Title: ccdc124 (Coiled-coil domain-containing protein 124), Danio rerio

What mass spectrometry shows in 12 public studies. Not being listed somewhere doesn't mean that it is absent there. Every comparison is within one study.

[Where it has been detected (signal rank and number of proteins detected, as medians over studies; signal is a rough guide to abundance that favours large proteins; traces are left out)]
  brain: no. 260 of 800 (1 study)
  embryo: no. 1400 of 5700 (2 studies, 460 to 2400)
  liver: no. 1500 of 5200 (1 study)
  atrium: no. 2000 of 5300 (1 study)
  sperm: no. 2000 of 4700 (1 study)
  larval trunk: no. 2300 of 5700 (1 study)
  eye: no. 1600 of 2700 (1 study)
  ventricle: no. 2200 of 5000 (1 study)
  PAC2 cells: no. 2500 of 6400 (1 study)
  larva: no. 2100 of 3700 (2 studies, 890 to 3300)

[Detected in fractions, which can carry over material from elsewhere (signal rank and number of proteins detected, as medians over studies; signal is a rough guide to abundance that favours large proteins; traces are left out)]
  lens, cortex: no. 440 of 1600 (1 study)